# m-AAA protease-interacting protein 1, mitochondrial (MAIP1) in Bos taurus

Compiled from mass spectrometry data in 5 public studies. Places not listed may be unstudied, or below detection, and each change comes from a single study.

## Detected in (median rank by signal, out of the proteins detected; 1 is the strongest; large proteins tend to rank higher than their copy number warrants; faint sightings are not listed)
sperm [rank 1100 of 2100 (2 studies)]
myoblasts [rank 1900 of 4800 (1 study)]
kidney [rank 2100 of 5200 (1 study)]

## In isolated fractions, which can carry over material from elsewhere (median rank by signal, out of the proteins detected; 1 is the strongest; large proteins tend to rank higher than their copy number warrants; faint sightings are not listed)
heart, mitochondria [rank 990 of 3500 (1 study)]